== SCPL12 (Serine carboxypeptidase-like 12), Arabidopsis thaliana [O81009] ==

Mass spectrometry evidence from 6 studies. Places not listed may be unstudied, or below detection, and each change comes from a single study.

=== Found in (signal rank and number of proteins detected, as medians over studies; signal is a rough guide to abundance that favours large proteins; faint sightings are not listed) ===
* whole plant | rank 2300 of 10000 (1 study)
* leaf | rank 1500 of 3100 (1 study)
* root | rank 2600 of 6100 (4 studies, 1600 to 3400)